== Plasma membrane calcium-transporting ATPase 1 (ATP2B1), Homo sapiens (entries 1 to 263 of 1053) ==

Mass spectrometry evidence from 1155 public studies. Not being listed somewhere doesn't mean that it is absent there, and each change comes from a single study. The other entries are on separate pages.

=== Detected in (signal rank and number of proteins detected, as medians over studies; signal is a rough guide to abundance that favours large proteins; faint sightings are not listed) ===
* meibomian gland carcinoma cells; no. 26 of 3800 (1 study)
* premotor cortex; no. 70 of 3700 (1 study)
* hippocampal graft (Homo sapiens with Mus musculus); no. 110 of 7600 (1 study)
* LNCaP AI cells; no. 110 of 6700 (1 study)
* HFE145 cells; no. 68 of 2400 (1 study)
* HFFF2 cells; no. 120 of 6700 (1 study)
* temporal cortex; no. 150 of 4800 (2 studies, 110 to 190)
* hippocampus; no. 140 of 4100 (4 studies, 99 to 310)
* fibroblasts (Homo sapiens with Murine respirovirus); no. 230 of 7300 (1 study)
* entorhinal cortex; no. 220 of 4800 (1 study)
* cerebral cortex; no. 240 of 5500 (5 studies, 87 to 360)
* temporal lobe; no. 210 of 3800 (1 study)
* HSMM-C3 cells; no. 230 of 4100 (1 study)
* LM2 cells; no. 340 of 7400 (1 study)
* CA1 region of hippocampus; no. 290 of 5300 (1 study)
* pancreatic neuroendocrine neoplasm; no. 350 of 7000 (1 study)
* HCCLM3 cells; no. 320 of 5800 (1 study)
* occipital cortex; no. 270 of 3800 (1 study)
* parietal cortex; no. 270 of 3700 (1 study)
* brain; no. 290 of 4300 (6 studies, 100 to 860)
* BT-549 cells; no. 380 of 7000 (3 studies, 360 to 1300)
* differentiated neural progenitor cells; no. 380 of 5900 (1 study)
* prefrontal cortex; no. 210 of 1600 (3 studies, 70 to 690)
* hepatic progenitor cells; no. 310 of 3400 (1 study)
* frontal cortex; no. 320 of 3500 (6 studies, 250 to 740)
* A549-hACE2 cells; no. 440 of 6700 (1 study)
* A549-hACE2 cells (Homo sapiens with Severe acute respiratory syndrome coronavirus 2); no. 440 of 6700 (1 study)
* A549 cells (Homo sapiens with Human adenovirus C serotype 5); no. 410 of 5600 (1 study)
* GSC456 glioblastoma stem cells; no. 460 of 7000 (1 study)
* cerebellum; no. 340 of 3700 (5 studies, 300 to 550)
* kidney tubular epithelial cells; no. 540 of 9200 (1 study)
* KM12L4a cells; no. 430 of 5600 (1 study)
* HBLAK cells; no. 280 of 2400 (1 study)
* glioblastoma tumor; no. 330 of 3100 (1 study)
* Huh7 xenograft tumor (Homo sapiens with Mus musculus); no. 390 of 4400 (1 study)
* perirhinal cortex; no. 430 of 4900 (1 study)
* NCI-H1568 cells; no. 530 of 7200 (1 study)
* urothelial tumoroids; no. 390 of 3800 (1 study)
* DKFZ-BT66 cells; no. 480 of 5700 (1 study)
* lentoid bodies; no. 590 of 8700 (1 study)
* HFFF-TERT fibroblasts (Homo sapiens with Vaccinia virus); no. 530 of 6900 (2 studies, 240 to 820)
* iPSC-derived cardioids; no. 440 of 4600 (1 study)
* MDA-MB-435 cells; no. 290 of 2000 (1 study)
* hepatocyte-like cells; no. 390 of 3300 (1 study)
* RH36 cells; no. 440 of 4300 (1 study)
* dorsolateral prefrontal cortex; no. 360 of 2800 (1 study)
* cerebellar cortex; no. 260 of 1500 (1 study)
* Tig120 fibroblasts; no. 400 of 3500 (1 study)
* dentate gyrus; no. 480 of 4900 (1 study)
* brain organoids (Homo sapiens with Oropouche virus); no. 510 of 5200 (1 study)
* PEO1 cells; no. 570 of 6300 (1 study)
* oocytes; no. 320 of 1900 (1 study)
* HFFF-TERT fibroblasts; no. 620 of 6900 (2 studies, 230 to 1000)
* RD cells (Homo sapiens with Enterovirus A71); no. 380 of 2600 (1 study)
* LX-2 cells; no. 650 of 7300 (2 studies, 540 to 750)
* pericytes (Homo sapiens with Severe acute respiratory syndrome coronavirus 2); no. 630 of 6500 (1 study)
* myoblasts; no. 420 of 2700 (2 studies, 310 to 520)
* Huh7 cells (Homo sapiens with SARS coronavirus); no. 650 of 6500 (1 study)
* pericytes (Homo sapiens with Human immunodeficiency virus 1 with Severe acute respiratory syndrome coronavirus 2); no. 650 of 6500 (1 study)
* pericytes; no. 660 of 6500 (1 study)
* urothelial tumor cells; no. 510 of 3700 (1 study)
* myoblasts (Homo sapiens with Zika virus); no. 480 of 3300 (1 study)
* RC-K8 cells; no. 760 of 7800 (1 study)
* retina; no. 550 of 4100 (2 studies, 380 to 720)
* TT cells; no. 780 of 8100 (1 study)
* NUGC-4 cells; no. 420 of 2300 (1 study)
* proximal tubular epithelial cells; no. 700 of 6400 (1 study)
* NCI-H838 cells; no. 500 of 3100 (1 study)
* Purkinje cells; no. 520 of 3400 (1 study)
* HK-2 cells (Homo sapiens with Severe acute respiratory syndrome coronavirus 2); no. 600 of 4300 (1 study)
* MKN45 cells; no. 460 of 2400 (1 study)
* A549 cells (Homo sapiens with Influenza A virus); no. 790 of 7100 (4 studies, 300 to 870)
* brain parenchyma; no. 230 of 570 (1 study)
* appendix; no. 430 of 2000 (1 study)
* gingival fibroblasts (Homo sapiens with Human alphaherpesvirus 1); no. 700 of 5200 (1 study)
* A549 cells (Homo sapiens with Influenza B virus); no. 720 of 5300 (1 study)
* Hs 578T cells; no. 750 of 5800 (1 study)
* motor cortex; no. 540 of 3000 (1 study)
* Huh7 cells (Homo sapiens with MERS coronavirus); no. 830 of 6900 (1 study)
* medulla oblongata; no. 540 of 2900 (1 study)
* DKFZ-BT40 cells; no. 760 of 5600 (1 study)
* N/TERT-1 keratinocytes; no. 840 of 6900 (1 study)
* hESC-derived organoids; no. 860 of 7200 (1 study)
* Huh7 cells; no. 840 of 6900 (13 studies, middle half 720 to 1200)
* embryoid bodies; no. 870 of 7200 (1 study)
* Huh7 cells (Homo sapiens with Severe acute respiratory syndrome coronavirus 2); no. 810 of 5900 (2 studies, 730 to 900)
* renal proximal tubular epithelial cells; no. 930 of 7500 (1 study)
* renal proximal tubular epithelial cells (Homo sapiens with BK polyomavirus); no. 930 of 7500 (1 study)
* A549 cells; no. 850 of 6200 (28 studies, middle half 640 to 1200)
* blood; no. 650 of 3400 (1 study)
* induced neurons; no. 860 of 5900 (5 studies, 390 to 1700)
* NCI-H929 cells; no. 1000 of 8500 (1 study)
* GP2d cells; no. 890 of 6200 (1 study)
* MRC-5 cells; no. 680 of 3500 (1 study)
* MEL202 R625G-DEG cells; no. 1000 of 7900 (1 study)
* Huh-7 Lunet cells; no. 600 of 2700 (1 study)
* T-REx-293 cells; no. 970 of 7100 (2 studies, 890 to 1000)
* KYSE-270 cells; no. 1000 of 8300 (1 study)
* cultured adipocytes; no. 900 of 6000 (1 study)
* olfactory bulb; no. 670 of 3300 (1 study)
* fibroblasts; no. 950 of 6800 (5 studies, 230 to 2800)
* myospheres; no. 580 of 2500 (1 study)
* HLE-B3 cells; no. 800 of 4600 (1 study)
* myotubes; no. 590 of 2500 (3 studies, 310 to 710)
* white matter; no. 600 of 2600 (5 studies, 140 to 1700)
* U-87 MG cells; no. 850 of 5200 (4 studies, 800 to 920)
* KM12C cells; no. 970 of 6800 (1 study)
* PSN1 cells; no. 1100 of 8900 (1 study)
* cancer-associated fibroblasts; no. 980 of 6700 (2 studies, 810 to 1100)
* AC16 cells (Homo sapiens with Severe acute respiratory syndrome coronavirus 2); no. 790 of 4400 (1 study)
* iPSC-derived astrocytes (Homo sapiens with JC polyomavirus); no. 1000 of 7600 (1 study)
* iPSC-derived neurons; no. 980 of 6600 (5 studies, 370 to 2500)
* tumor pericytes; no. 910 of 5600 (1 study)
* sensorimotor cortex; no. 690 of 3200 (1 study)
* substantia nigra; no. 690 of 3200 (4 studies, 280 to 820)
* middle temporal gyrus; no. 700 of 3200 (1 study)
* kidney cortex; no. 960 of 6200 (1 study)
* iPSC-derived neural cells; no. 1100 of 8300 (1 study)
* pancreatic β-like cell spheroids; no. 600 of 2400 (1 study)
* SW1710 cells; no. 620 of 2500 (1 study)
* Ewing sarcoma cells; no. 1100 of 7300 (1 study)
* SU.86.86 cells; no. 1100 of 7900 (1 study)
* PNT1A cells; no. 910 of 5300 (1 study)
* VM-Cub-1 cells; no. 610 of 2400 (1 study)
* urothelial cells; no. 1100 of 7500 (1 study)
* HFFF2 cells (Homo sapiens with Human betaherpesvirus 5); no. 1100 of 6800 (1 study)
* MDA-MB-231-LM2 cells; no. 970 of 5600 (1 study)
* WM239A cells; no. 1100 of 7200 (1 study)
* OVCAR-3 cells; no. 1200 of 8700 (2 studies, 650 to 1800)
* urothelial cells (Homo sapiens with BK polyomavirus); no. 1100 of 7500 (1 study)
* medulloblastoma tumor; no. 1200 of 8300 (1 study)
* hepatic stellate cells; no. 1100 of 6400 (1 study)
* fibroblasts (Homo sapiens with human cytomegalovirus); no. 1100 of 6600 (1 study)
* iPSC-derived cortical neurons; no. 1000 of 5500 (2 studies, 66 to 1900)
* RD cells; no. 1200 of 7700 (2 studies, 640 to 1700)
* small intestine epithelium; no. 410 of 890 (1 study)
* infected red blood cells (Plasmodium falciparum with Homo sapiens); no. 600 of 1900 (1 study)
* endometrial stromal cells; no. 490 of 1300 (1 study)
* dermal fibroblasts; no. 1000 of 5300 (10 studies, middle half 790 to 1500)
* giant cell tumor of bone cells; no. 1200 of 7000 (1 study)
* skeletal muscle fibers; no. 750 of 2800 (2 studies, 450 to 1000)
* KBM-7 cells; no. 1200 of 7500 (1 study)
* KM12SM cells; no. 1200 of 6700 (1 study)
* KM12 cells; no. 1100 of 5500 (2 studies, 560 to 1600)
* cervical squamous cell carcinoma cells; no. 1100 of 6300 (1 study)
* H4 cells; no. 1000 of 5100 (1 study)
* A549 cells (Homo sapiens with Severe acute respiratory syndrome coronavirus 2); no. 910 of 4100 (4 studies, 640 to 1300)
* Flp-In T-REx 293 cells; no. 1300 of 8300 (1 study)
* OCI-Ly1 cells; no. 1300 of 7900 (1 study)
* cortical organoids; no. 1000 of 4900 (4 studies, 500 to 1900)
* Huh1 cells; no. 1100 of 5900 (2 studies, 430 to 1800)
* breast cell lines; no. 700 of 2300 (1 study)
* Huh7 cells (Homo sapiens with Dengue virus); no. 630 of 1800 (1 study)
* LM3 cells; no. 1100 of 5300 (1 study)
* bone marrow stromal cells; no. 780 of 2800 (2 studies, 720 to 840)
* SiHa cells (Homo sapiens with Human papillomavirus type 16); no. 920 of 3900 (1 study)
* germinal vesicle oocytes; no. 1100 of 6000 (1 study)
* QH cells; no. 880 of 3500 (1 study)
* HT-1080 cells; no. 1000 of 5000 (5 studies, 850 to 1700)
* bone marrow stromal stem cells; no. 900 of 3700 (1 study)
* 293T cells (Homo sapiens with Severe acute respiratory syndrome coronavirus 2); no. 1300 of 7600 (1 study)
* NB1 cells; no. 1400 of 8300 (2 studies, 1300 to 1500)
* HEK293T cells (Homo sapiens with Severe acute respiratory syndrome coronavirus 2); no. 1100 of 5200 (1 study)
* gastric cancer cell lines; no. 1300 of 7500 (1 study)
* HFFF-TERT fibroblasts (Homo sapiens with Human betaherpesvirus 5); no. 1300 of 7000 (2 studies, 660 to 1900)
* JJN-3 cells; no. 1400 of 8400 (1 study)
* SNU-387 cells; no. 1200 of 6300 (2 studies, 860 to 1500)
* LS180 cells; no. 1600 of 11000 (1 study)
* BJ fibroblasts; no. 760 of 2500 (1 study)
* OV231 cells; no. 1300 of 7200 (1 study)
* MD55A3 cells; no. 1300 of 7700 (1 study)
* 2-cell embryo; no. 1200 of 6100 (1 study)
* skeletal muscle myotubes; no. 900 of 3400 (2 studies, 650 to 1100)
* medulloblastoma; no. 1300 of 7700 (2 studies, 1200 to 1500)
* midbrain organoids; no. 1000 of 4400 (2 studies, 690 to 1400)
* cultured cancer cells; no. 1400 of 8300 (1 study)
* SNU-423 cells; no. 1300 of 6600 (1 study)
* MDA-MB-231 cells; no. 1000 of 4300 (34 studies, middle half 600 to 1500)
* iPSC-derived microglia; no. 1100 of 4800 (4 studies, 660 to 1600)
* iPSC-derived myoblasts; no. 1200 of 5700 (1 study)
* glioma stem cells; no. 1400 of 8500 (2 studies, 750 to 2100)
* coronary artery smooth muscle cells; no. 940 of 3600 (2 studies, 430 to 1400)
* naive pluripotent stem cells; no. 1000 of 4300 (1 study)
* MCF7-TR cells; no. 890 of 3100 (1 study)
* HFF-1 cells (Homo sapiens with Human betaherpesvirus 5); no. 1100 of 5100 (1 study)
* SEM cells; no. 1400 of 8100 (1 study)
* astrocytes (Homo sapiens with Human immunodeficiency virus 1 with Severe acute respiratory syndrome coronavirus 2); no. 1200 of 5600 (1 study)
* Caco-2 cells; no. 1100 of 4900 (6 studies, 660 to 2600)
* COR-L24 cells; no. 1500 of 8500 (1 study)
* stem cell-derived cerebral organoids; no. 1200 of 5600 (1 study)
* H4 neuroglioma cells; no. 950 of 3500 (1 study)
* stem cell-derived islets; no. 1100 of 4700 (1 study)
* trophectoderm-like cells; no. 1500 of 8600 (1 study)
* pancreatic islets; no. 1200 of 5200 (2 studies, 1100 to 1300)
* MO3.13 cells; no. 710 of 1800 (4 studies, 52 to 1000)
* H1944 cells; no. 850 of 2700 (1 study)
* iPSC-derived podocytes; no. 960 of 3400 (1 study)
* pheochromocytoma cells; no. 1000 of 3600 (1 study)
* WPMY-1 cells; no. 920 of 3100 (1 study)
* cerebral organoids; no. 1300 of 6100 (7 studies, 560 to 2800)
* SW1463 cells; no. 1500 of 8600 (1 study)
* OECM-1 cells; no. 1400 of 6700 (1 study)
* HFFF-TERT fibroblasts (Homo sapiens with human cytomegalovirus); no. 1300 of 5800 (1 study)
* SUM159PT cells; no. 1300 of 5600 (5 studies, 800 to 3100)
* astrocytes (Homo sapiens with Severe acute respiratory syndrome coronavirus 2); no. 1300 of 5600 (1 study)
* 22Rv1 cells; no. 1200 of 5200 (7 studies, 740 to 2000)
* Huh7 cells (Homo sapiens with Zika virus); no. 720 of 1800 (1 study)
* H441 cells; no. 1500 of 7600 (3 studies, 1100 to 2200)
* CD4+ T cells; no. 1500 of 7700 (2 studies, 1500 to 1600)
* synovial membrane; no. 1500 of 7000 (1 study)
* ERα-CALUX cells; no. 1200 of 4700 (1 study)
* iPSC-derived cardiomyocytes; no. 1400 of 6100 (6 studies, 820 to 2900)
* NALM-6 cells; no. 1600 of 8100 (1 study)
* spinal cord; no. 510 of 820 (1 study)
* A549-ACE2 cells; no. 1300 of 5700 (3 studies, 620 to 1700)
* HFE cells; no. 730 of 1700 (1 study)
* Huh7 cells (Homo sapiens with Poliovirus); no. 760 of 1800 (1 study)
* iPSC-derived midbrain dopaminergic neurons; no. 1500 of 6800 (2 studies, 660 to 2300)
* mesenchymal stem cells; no. 1300 of 4800 (4 studies, 840 to 1500)
* LNCaP cells; no. 1400 of 6000 (7 studies, 180 to 2100)
* HCA2 fibroblasts; no. 810 of 2000 (1 study)
* amygdala; no. 760 of 1700 (1 study)
* AC16 cells; no. 1500 of 6500 (2 studies, 1300 to 1700)
* THP-1 macrophages (Homo sapiens with Vaccinia virus); no. 1600 of 7200 (1 study)
* monocyte-derived macrophages; no. 1300 of 5000 (8 studies, middle half 1200 to 1600)
* fibroblasts (Homo sapiens with Human betaherpesvirus 5); no. 1500 of 6900 (1 study)
* RT-112 cells; no. 940 of 2600 (1 study)
* PC-3 and PC-3M cells; no. 960 of 2600 (1 study)
* prostate cancer cells; no. 1600 of 7100 (3 studies, 650 to 2700)
* Mast97 cells; no. 1700 of 8700 (1 study)
* HFF-1 cells; no. 1300 of 4700 (4 studies, 1100 to 1700)
* HepG2 cells; no. 1500 of 6400 (18 studies, middle half 1100 to 2100)
* iPSC-derived midbrain progenitor cells; no. 1500 of 6700 (1 study)
* Ishikawa cells; no. 1400 of 5400 (2 studies, 580 to 2200)
* A549-ACE2 cells (Homo sapiens with Severe acute respiratory syndrome-related coronavirus); no. 1400 of 5700 (1 study)
* jejunal enterocytes; no. 1500 of 6200 (1 study)
* 3D bone model; no. 1100 of 3300 (1 study)
* K029A cells; no. 1600 of 6600 (1 study)
* A549-ACE2 cells (Homo sapiens with Severe acute respiratory syndrome coronavirus 2); no. 1400 of 5700 (3 studies, 660 to 1700)
* pancreatic duct-like organoids; no. 1400 of 5200 (2 studies, 1300 to 1500)
* BxPC-3 cells; no. 1100 of 3400 (2 studies)
* ileum; no. 1100 of 3500 (1 study)
* iPSC-derived cardiac cells; no. 1600 of 6800 (1 study)
* LS1034 cells; no. 1700 of 7900 (1 study)
* 293T cells; no. 1400 of 5400 (2 studies, 1300 to 1600)
* ARPE-19 cells; no. 1600 of 6600 (2 studies, 980 to 2200)
* skin fibroblasts; no. 1200 of 3900 (8 studies, middle half 740 to 1300)
* intestine; no. 950 of 2400 (2 studies, 480 to 1400)
* DLD-1 cells; no. 1300 of 4600 (7 studies, 1200 to 2500)
* NCI-H1650 cells; no. 1100 of 3300 (1 study)
* MCF10A cells; no. 1600 of 6300 (7 studies, 1400 to 2300)
* craniopharyngioma; no. 1200 of 3600 (1 study)
* Calu-3 cells (Homo sapiens with Severe acute respiratory syndrome coronavirus 2); no. 1700 of 7400 (4 studies, 1300 to 2800)
* HEK293 cells; no. 1500 of 5900 (45 studies, middle half 1300 to 1800)
* Hep3B2.1-7 cells; no. 1600 of 6600 (1 study)
* NCI-H1975 cells; no. 1500 of 5500 (2 studies, 1100 to 1800)
* PC-3 cells; no. 1400 of 5200 (9 studies, middle half 1100 to 1700)
* NUGC cells; no. 950 of 2200 (1 study)
* brainstem; no. 1300 of 4000 (1 study)
* SCaBER cells; no. 1500 of 5400 (1 study)
* blastocyst; no. 1500 of 5800 (1 study)
* endometrium; no. 1300 of 4000 (1 study)
* iPSC-derived neuronal cells; no. 1800 of 7600 (1 study)